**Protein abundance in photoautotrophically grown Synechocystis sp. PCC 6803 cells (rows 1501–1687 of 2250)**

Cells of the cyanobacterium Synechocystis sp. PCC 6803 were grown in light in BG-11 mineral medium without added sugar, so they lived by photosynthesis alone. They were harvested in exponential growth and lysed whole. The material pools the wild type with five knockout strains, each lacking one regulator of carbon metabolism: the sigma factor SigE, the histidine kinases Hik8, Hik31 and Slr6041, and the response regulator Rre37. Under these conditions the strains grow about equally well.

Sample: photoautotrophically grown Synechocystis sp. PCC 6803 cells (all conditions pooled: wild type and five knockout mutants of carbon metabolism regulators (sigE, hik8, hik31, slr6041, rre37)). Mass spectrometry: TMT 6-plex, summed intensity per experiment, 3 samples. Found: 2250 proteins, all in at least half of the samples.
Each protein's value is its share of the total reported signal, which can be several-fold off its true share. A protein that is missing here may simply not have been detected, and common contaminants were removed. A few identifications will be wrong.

* slr0222, two-component hybrid sensor and regulator [26 ppm]
* sll0499, Sll0499 protein [26 ppm]
* sll1534, probable glycosyltransferase [26 ppm]
* sll1076, cation-transporting ATPase PacL [26 ppm]
* sll1276, ATP-binding protein of ABC transporter [26 ppm]
* pyrC, Dihydroorotase [26 ppm]
* sasA, Adaptive-response sensory kinase SasA [26 ppm]
* sll0933, Sll0933 protein [26 ppm]
* sll1542, Sll1542 protein [25 ppm]
* trpC, Indole-3-glycerol phosphate synthase [25 ppm]
* slr1533, Slr1533 protein [25 ppm]
* sll0178, Sll0178 protein [25 ppm]
* slr1425, Slr1425 protein [25 ppm]
* slr5054, probable glycosyltransferase [25 ppm]
* slr1467, precorrin isomerase [25 ppm]
* slr1562, Probable glutaredoxin slr1562 [25 ppm]
* slr1916, probable esterase [25 ppm]
* slr0948, Slr0948 protein [25 ppm]
* ctaD, Cytochrome c oxidase subunit 1 [25 ppm]
* slr1681, unknown protein [25 ppm]
* sll1020, probable glycosyltransferase [25 ppm]
* slr2082, cytochrome c oxidase subunit I [24 ppm]
* slr0686, Slr0686 protein [24 ppm]
* cpcE, Phycocyanobilin lyase subunit alpha [24 ppm]
* slr1762, Slr1762 protein [24 ppm]
* slr0541, probable amidotransferase [24 ppm]
* sll0268, Sll0268 protein [24 ppm]
* sll0436, Sll0436 protein [24 ppm]
* slr0581, unknown protein [24 ppm]
* sll0914, unknown protein [24 ppm]
* slr2119, unknown protein [24 ppm]
* gloB, Hydroxyacylglutathione hydrolase [24 ppm]
* tgt, Queuine tRNA-ribosyltransferase [24 ppm]
* sll0243, unknown protein [24 ppm]
* mnmE, tRNA modification GTPase MnmE [24 ppm]
* sll1766, Uncharacterized protein sll1766 [23 ppm]
* ssl0241, hypothetical protein [23 ppm]
* sll0094, two-component sensor histidine kinase [23 ppm]
* sll1733, NADH dehydrogenase subunit 4 (involved in low CO2-inducible, high affinity CO2 uptake) [23 ppm]
* slr1113, ATP-binding protein of ABC transporter [23 ppm]
* slr0341, unknown protein [23 ppm]
* sphX, Protein SphX [23 ppm]
* slr1166, UDP-glucose:tetrahydrobiopterin glucosyltransferase [23 ppm]
* sll7085, unknown protein [23 ppm]
* sll0833, probable oligopeptides ABC transporter permease protein [23 ppm]
* sll1531, unknown protein [23 ppm]
* obg, GTPase Obg [23 ppm]
* hisB, Imidazoleglycerol-phosphate dehydratase [23 ppm]
* sll1354, single-strand-DNA-specific exonuclease RecJ [22 ppm]
* sll1350, Sll1350 protein [22 ppm]
* sll1103, integral membrane protein (large) of a TRAP-type permease that mediates sodium-dependent glutamate transport GtrB [22 ppm]
* sll8004, Sll8004 protein [22 ppm]
* menG, 2-phytyl-1,4-naphtoquinone methyltransferase [22 ppm]
* sll0005, Uncharacterized protein sll0005 [22 ppm]
* slr1419, Uncharacterized SufE-like protein slr1419 [22 ppm]
* sll1365, unknown protein [22 ppm]
* slr0616, unknown protein [22 ppm]
* aroK, Shikimate kinase [22 ppm]
* slr0267, Ribosome biogenesis GTPase A [22 ppm]
* sll5060, two-component hybrid sensor & regulator [22 ppm]
* slr1919, Uncharacterized protein slr1919 [22 ppm]
* sll1524, Sll1524 protein [22 ppm]
* hhoB, Putative serine protease HhoB [22 ppm]
* slr2019, ATP-binding protein of ABC transporter [22 ppm]
* ssl0105, hypothetical protein [22 ppm]
* slr1428, Slr1428 protein [21 ppm]
* slr1673, Uncharacterized tRNA/rRNA methyltransferase slr1673 [21 ppm]
* slr1071, unknown protein [21 ppm]
* slr1677, Slr1677 protein [21 ppm]
* queF, NADPH-dependent 7-cyano-7-deazaguanine reductase [21 ppm]
* sll1911, Sll1911 protein [21 ppm]
* slr0287, Slr0287 protein [21 ppm]
* ssl6023, unknown protein [21 ppm]
* slr0445, Slr0445 protein [21 ppm]
* sll0760, hypothetical protein YCF38 [21 ppm]
* sll0931, Sll0931 protein [21 ppm]
* slr1395, Slr1395 protein [21 ppm]
* slr1391, unknown protein [21 ppm]
* cobQ, Cobyric acid synthase [21 ppm]
* sll0007, Sll0007 protein [21 ppm]
* sll0176, Sll0176 protein [21 ppm]
* ubiX, Flavin prenyltransferase UbiX [21 ppm]
* murG, UDP-N-acetylglucosamine--N-acetylmuramyl-(pentapeptide) pyrophosphoryl-undecaprenol N-acetylglucosamine transferase [21 ppm]
* recN, DNA repair protein RecN [21 ppm]
* slr0865, Slr0865 protein [21 ppm]
* slr0320, Slr0320 protein [21 ppm]
* slr1959, unknown protein [21 ppm]
* sll0335, Uncharacterized protein sll0335 [21 ppm]
* sll0380, probable glycosyltransferase [21 ppm]
* minC, Probable septum site-determining protein MinC [21 ppm]
* sll1956, Sll1956 protein [21 ppm]
* slr0239, precorrin-4 C11-methyltransferase [21 ppm]
* phaE, Poly(3-hydroxyalkanoate) polymerase subunit PhaE [20 ppm]
* slr6029, Slr6029 protein [20 ppm]
* recG, ATP-dependent DNA helicase RecG [20 ppm]
* sll0509, similar to 5,5-P-1,P-4-tetraphosphate phosphorylase II [20 ppm]
* slr2016, type 4 pilin-like protein, essential for motility [20 ppm]
* sll7062, unknown protein [20 ppm]
* cbiX, Sirohydrochlorin cobaltochelatase [20 ppm]
* ispD, 2-C-methyl-D-erythritol 4-phosphate cytidylyltransferase [20 ppm]
* slr1230, Universal stress protein Slr1230 [20 ppm]
* sll1377, Beta-monoglucosyldiacylglycerol synthase [20 ppm]
* pxcA, Proton extrusion protein PxcA [20 ppm]
* ssl2823, hypothetical protein [20 ppm]
* slr2081, prephenate dehydrogenase [20 ppm]
* slr0302, unknown protein [20 ppm]
* slr0069, unknown protein [20 ppm]
* sll1138, Sll1138 protein [20 ppm]
* sll0744, Sll0744 protein [20 ppm]
* ssr2406, unknown protein [20 ppm]
* slr1780, Ycf54-like protein [20 ppm]
* slr1209, Slr1209 protein [20 ppm]
* ssl0385, hypothetical protein [20 ppm]
* pdxA, 4-hydroxythreonine-4-phosphate dehydrogenase [20 ppm]
* sll1495, Sll1495 protein [20 ppm]
* slr0238, Slr0238 protein [20 ppm]
* sll1353, two-component sensor histidine kinase [20 ppm]
* slr1661, Slr1661 protein [20 ppm]
* slr1095, Slr1095 protein [20 ppm]
* slr1210, unknown protein [19 ppm]
* slr0654, unknown protein [19 ppm]
* sll1289, Sll1289 protein [19 ppm]
* rnc2, Ribonuclease 3 2 [19 ppm]
* sll1886, Sll1886 protein [19 ppm]
* nusB, Transcription antitermination protein NusB [19 ppm]
* sll0221, bacterioferritin comigratory protein [19 ppm]
* sll1702, Ycf51-like protein [19 ppm]
* msrA2, Peptide methionine sulfoxide reductase MsrA 2 [19 ppm]
* ccsA, Cytochrome c biogenesis protein CcsA [19 ppm]
* sll1084, Sll1084 protein [19 ppm]
* slr1271, probable UDP-N-acetyl-D-mannosaminuronic acid transferase [19 ppm]
* dnaE-N, DNA polymerase III subunit alpha [19 ppm]
* sll1132, unknown protein [19 ppm]
* slr1870, Slr1870 protein [19 ppm]
* slr0408, unknown protein [19 ppm]
* sll0888, Sll0888 protein [19 ppm]
* sll7090, unknown protein [19 ppm]
* slr0822, cation-transporting P-type ATPase PacL [19 ppm]
* ssl1918, Ssl1918 protein [19 ppm]
* sll1434, penicillin-binding protein [19 ppm]
* bioF, Putative 8-amino-7-oxononanoate synthase [19 ppm]
* sll0021, probable exonuclease [19 ppm]
* sll0085, unknown protein [18 ppm]
* slr1827, Slr1827 protein [18 ppm]
* slr1206, Slr1206 protein [18 ppm]
* slr1764, Uncharacterized protein slr1764 [18 ppm]
* sll1905, two-component hybrid sensor and regulator [18 ppm]
* trpE2, Anthranilate synthase component I-like protein [18 ppm]
* queC, 7-cyano-7-deazaguanine synthase [18 ppm]
* slr1508, probable glycosyltransferase [18 ppm]
* coaD, Phosphopantetheine adenylyltransferase [18 ppm]
* rsmI, Ribosomal RNA small subunit methyltransferase I [18 ppm]
* sll1995, Sll1995 protein [18 ppm]
* sll1683, lysine decarboxylase [18 ppm]
* sll1174, unknown protein [18 ppm]
* slr0021, Putative protease slr0021 [18 ppm]
* slr0058, Slr0058 protein [18 ppm]
* slr1563, Probable ketoamine kinase slr1563 [18 ppm]
* sll1620, Sll1620 protein [18 ppm]
* slr0386, unknown protein [18 ppm]
* sll1395, dTDP-6-deoxy-L-mannose-dehydrogenase [18 ppm]
* sll1601, Sll1601 protein [18 ppm]
* dnaJ2, Chaperone protein DnaJ 2 [18 ppm]
* cry, Cryptochrome DASH [18 ppm]
* sll1461, Sll1461 protein [18 ppm]
* slr1865, unknown protein [17 ppm]
* sll0505, hypothetical protein [17 ppm]
* slr1261, Uncharacterized protein slr1261 [17 ppm]
* rnc1, Ribonuclease 3 1 [17 ppm]
* sll1885, unknown protein [17 ppm]
* slr0091, aldehyde dehydrogenase [17 ppm]
* sll0575, probable lipopolysaccharide ABC transporter ATP binding subunit [17 ppm]
* sll0513, Sll0513 protein [17 ppm]
* slr1468, Tymocyte protein cThy28kD [17 ppm]
* sll0501, Uncharacterized glycosyltransferase sll0501 [17 ppm]
* ssr3122, Uncharacterized protein ssr3122 [17 ppm]
* ureD, Urease accessory protein UreD [17 ppm]
* lepB2, Probable signal peptidase I-2 [17 ppm]
* slr1203, Slr1203 protein [17 ppm]
* ssr2066, hypothetical protein [17 ppm]
* slr0262, unknown protein [17 ppm]
* sll0827, Sll0827 protein [17 ppm]
* slr1815, Slr1815 protein [17 ppm]
* sll0321, unknown protein [17 ppm]
* ccmO, Carboxysome assembly protein CcmO [17 ppm]
* sll1902, Sll1902 protein [17 ppm]
* slr0878, Slr0878 protein [17 ppm]